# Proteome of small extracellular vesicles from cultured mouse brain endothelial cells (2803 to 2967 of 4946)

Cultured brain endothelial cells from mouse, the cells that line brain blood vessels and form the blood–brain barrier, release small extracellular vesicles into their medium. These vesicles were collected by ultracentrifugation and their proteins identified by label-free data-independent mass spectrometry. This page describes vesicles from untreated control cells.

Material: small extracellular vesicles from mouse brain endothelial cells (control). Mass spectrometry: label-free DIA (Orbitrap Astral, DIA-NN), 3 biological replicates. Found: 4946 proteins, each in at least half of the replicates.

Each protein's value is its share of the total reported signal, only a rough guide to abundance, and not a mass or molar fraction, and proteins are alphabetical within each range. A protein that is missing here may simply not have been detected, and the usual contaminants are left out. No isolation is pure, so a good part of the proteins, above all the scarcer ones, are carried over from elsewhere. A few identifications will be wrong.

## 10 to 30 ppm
• Abhd17b [Q7M759] — known location: cell membrane and recycling endosome membrane
• Abr [Q5SSL4] — known location: cell projection and dendritic spine
• Acadm [P45952] — known location: mitochondrion
• Acap2 [Q6ZQK5] — known location: endosome membrane and cell membrane
• Acvr1 [P37172] — known location: membrane
• Adpgk [Q8VDL4] — known location: secreted
• Akt1 [P31750] — known location: cytoplasm and nucleus
• Aldh1l2 [Q8K009] — known location: mitochondrion
• Aldh3a2 [P47740] — known location: membrane and microsome membrane
• Anapc7 [Q9WVM3] — known location: cytoplasm and cytoskeleton
• Ankrd17 [Q99NH0] — known location: cytoplasm and nucleus
• Apeh [Q8R146] — known location: cytoplasm
• Arl2 [Q9D0J4] — known location: mitochondrion and cytoplasm
• Arl4c [P61208] — known location: cell projection and filopodium
• Ascc1 [Q9D8Z1] — known location: nucleus
• Atp5po [Q9DB20] — known location: mitochondrion
• Babam1 [Q3UI43] — known location: cytoplasm and nucleus
• Bcap29 [Q61334] — known location: endoplasmic reticulum
• Bcas3 [Q8CCN5] — known location: nucleus and cytoplasm
• Bcl10 [Q9Z0H7] — known location: cytoplasm and membrane raft
• Bin1 [O08539] — known location: nucleus and cytoplasm
• Bles03 [Q8VD62]
• Bpnt2 [Q80V26] — known location: Golgi
• Capn7 [Q9R1S8] — known location: nucleus
• Casp6 [O08738] — known location: cytoplasm and nucleus
• Cdc16 [Q8R349]
• Cdk18 [Q04899]
• Celf1 [P28659] — known location: nucleus and cytoplasm
• Clns1a [Q61189] — known location: cytoplasm and cytosol
• Comt [O88587] — known location: cytoplasm and cell membrane
• Cox7a2 [P48771] — known location: mitochondrion
• Csnk1a1 [Q8BK63] — known location: cytoplasm and cytoskeleton
• Ctc1 [Q5SUQ9] — known location: nucleus and chromosome
• Ctsh [P49935] — known location: lysosome
• Cul7 [Q8VE73] — known location: cytoplasm and cytoskeleton
• Cxcl12 [P40224] — known location: secreted
• Cyth2 [P63034] — known location: cell membrane and cytoplasm
• Dbnl [Q62418] — known location: cytoplasm and cytoskeleton
• Degs1 [O09005] — known location: mitochondrion and endoplasmic reticulum
• Dek [Q7TNV0] — known location: nucleus
• Dennd3 [A2RT67] — known location: cytoplasm
• Dis3 [Q9CSH3] — known location: cytoplasm and nucleus
• Dlat [Q8BMF4] — known location: mitochondrion
• Dock9 [Q8BIK4] — known location: endomembrane system
• Dpyd [Q8CHR6] — known location: cytoplasm
• Dtx2 [Q8R3P2] — known location: cytoplasm and nucleus
• Emc1 [Q8C7X2] — known location: endoplasmic reticulum
• Ephb2 [P54763] — known location: cell membrane and cell projection
• Exosc9 [Q9JHI7] — known location: cytoplasm and nucleus
• Fam20c [Q5MJS3] — known location: Golgi and secreted
• Fanci [Q8K368] — known location: nucleus and cytoplasm
• Fh [P97807] — known location: mitochondrion and cytoplasm
• Fkbp10 [Q61576] — known location: endoplasmic reticulum
• Foxk1 [P42128] — known location: nucleus and cytoplasm
• Fundc2 [Q9D6K8] — known location: mitochondrion and nucleus
• Fut8 [Q9WTS2] — known location: Golgi
• Gbf1 [Q6DFZ1] — known location: Golgi and endoplasmic reticulum
• Gne [Q91WG8] — known location: cytoplasm and cytosol
• Gpn1 [Q8VCE2] — known location: cytoplasm and nucleus
• Hdgf [P51859] — known location: nucleus and cytoplasm
• Hgfac [Q9R098] — known location: secreted
• Hk3 [Q3TRM8]
• Hyal2 [O35632] — known location: cell membrane
• Ifi35 [Q9D8C4] — known location: cytoplasm and nucleus
• Larp4 [Q8BWW4] — known location: cytoplasm and stress granule
• Lbh [Q9CX60] — known location: nucleus and cytoplasm
• Limk2 [O54785] — known location: cytoplasm and cytoskeleton
• Lrrfip1 [Q3UZ39] — known location: nucleus and cytoplasm
• Mapk8 [Q91Y86] — known location: cytoplasm and nucleus
• Mat1a [Q91X83]
• Mcts1 [Q9DB27] — known location: cytoplasm
• Mcts2 [Q9CQ21] — known location: cytoplasm
• Mertk [Q60805] — known location: cell membrane
• Mgmt [P26187] — known location: nucleus
• Mndal [D0QMC3] — known location: nucleus
• Mtmr12 [Q80TA6] — known location: cytoplasm and sarcoplasmic reticulum
• Nbea [Q9EPN1] — known location: membrane and endomembrane system
• Ncapd3 [Q6ZQK0] — known location: nucleus
• Ncaph [Q8C156] — known location: nucleus and cytoplasm
• Nek7 [Q9ES74] — known location: nucleus and cytoplasm
• Nfib [P97863] — known location: nucleus
• Noc4l [Q8BHY2] — known location: nucleus and nucleolus
• Nptxr [Q99J85] — known location: membrane
• Nqo1 [Q64669] — known location: cytoplasm and cytosol
• Nup160 [Q9Z0W3] — known location: nucleus and nuclear pore complex
• Oard1 [Q8R5F3] — known location: nucleus and nucleoplasm
• Oasl2 [Q9Z2F2]
• Pacs2 [Q3V3Q7] — known location: endoplasmic reticulum and mitochondrion
• Pak1 [O88643] — known location: cytoplasm and cell junction
• Pdcd5 [P56812]
• Pde5a [Q8CG03]
• Pea15 [Q62048] — known location: cytoplasm
• Pelo [Q80X73] — known location: cytoplasm
• Pfas [Q5SUR0] — known location: cytoplasm
• Pfdn6 [Q03958]
• Pgam5 [Q8BX10] — known location: mitochondrion
• Pik3r1 [P26450]
• Pik3r4 [Q8VD65] — known location: late endosome and cytoplasmic vesicle
• Pld3 [O35405] — known location: endoplasmic reticulum and lysosome
• Pnkp [Q9JLV6] — known location: nucleus
• Pole [Q9WVF7] — known location: nucleus
• Ppm1b [P36993] — known location: cytoplasm and cytosol
• Ppp1r21 [Q3TDD9] — known location: early endosome
• Ppp2r5e [Q61151] — known location: cytoplasm
• Prdx3 [P20108] — known location: mitochondrion and cytoplasm
• Prim2 [P33610]
• Pum2 [Q80U58] — known location: cytoplasm and cytoplasmic granule
• Q91V76 Ester hydrolase C11orf54 homolog — known location: nucleus and cytoplasm
• Rab22a [P35285] — known location: endosome membrane and cell membrane
• Rabgap1l [A6H6A9] — known location: early endosome and Golgi
• Rabggta [Q9JHK4]
• Rac2 [Q05144] — known location: cytoplasm and membrane
• Rasa2 [P58069] — known location: cell membrane
• Rbbp6 [P97868] — known location: nucleus and nucleolus
• Rbm17 [Q8JZX4] — known location: nucleus
• Rbms2 [Q8VC70] — known location: nucleus
• Rbp1 [Q00915] — known location: cytoplasm and lipid droplet
• Rela [Q04207] — known location: nucleus and cytoplasm
• Rell1 [Q8K2J7] — known location: cell membrane
• Reps1 [O54916] — known location: membrane and clathrin-coated pit
• Rsad2 [Q8CBB9] — known location: endoplasmic reticulum and Golgi
• Sema6d [Q76KF0] — known location: cell membrane
• Serbp1 [Q9CY58] — known location: cytoplasm and nucleus
• Serpinb9b [Q9DAV6]
• Sf3b2 [Q3UJB0] — known location: nucleus
• Sh2b3 [O09039]
• Sh3bgrl [Q9JJU8] — known location: cytoplasm and cytosol
• Slit3 [Q9WVB4] — known location: secreted
• Sms [P97355]
• Snap47 [Q8R570] — known location: endomembrane system and cytoplasm
• Snrpa1 [P57784] — known location: nucleus
• Sord [Q64442] — known location: mitochondrion and cell projection
• Sos1 [Q62245]
• Spg11 [Q3UHA3] — known location: cytoplasm and cytosol
• Ssr1 [Q9CY50] — known location: endoplasmic reticulum
• Stab1 [Q8R4Y4] — known location: membrane
• Stag1 [Q9D3E6] — known location: nucleus and chromosome
• Stat2 [Q9WVL2] — known location: cytoplasm and nucleus
• Stx11 [Q9D3G5] — known location: membrane and Golgi
• Stx7 [O70439] — known location: early endosome membrane
• Stxbp1 [O08599] — known location: cytoplasm and cytosol
• Sulf1 [Q8K007] — known location: endoplasmic reticulum and Golgi
• Tax1bp1 [Q3UKC1] — known location: cytoplasm and mitochondrion
• Tbl2 [Q9R099]
• Tes [P47226] — known location: cytoplasm and cell junction
• Tmed5 [Q9CXE7] — known location: endoplasmic reticulum and Golgi
• Tmem47 [Q9JJG6] — known location: membrane and cell junction
• Tom1l2 [Q5SRX1]
• Trap1 [Q9CQN1] — known location: mitochondrion
• Trim16 [Q99PP9] — known location: cytoplasm
• Tspan15 [F7BWT7] — known location: cell membrane and late endosome membrane
• Ubap2 [Q91VX2] — known location: nucleus and chromosome
• Ubash3b [Q8BGG7] — known location: cytoplasm and nucleus
• Ube2q1 [Q7TSS2] — known location: nucleus and cell projection
• Ubqln1 [Q8R317] — known location: nucleus and cytoplasm
• Ubqln4 [Q99NB8] — known location: nucleus and cytoplasm
• Ugt1a7 [Q6ZQM8] — known location: endoplasmic reticulum
• Ulbp1 [Q8HWA3]
• Utp15 [Q8C7V3] — known location: nucleus and nucleolus
• Vav3 [Q9R0C8]
• Vps18 [Q8R307] — known location: late endosome membrane and lysosome
• Vps33a [Q9D2N9] — known location: cytoplasmic vesicle and late endosome membrane
• Vps45 [P97390] — known location: Golgi and endosome membrane
• Wbp2 [P97765] — known location: cytoplasm and nucleus
• Ythdf3 [Q8BYK6] — known location: cytoplasm and cytosol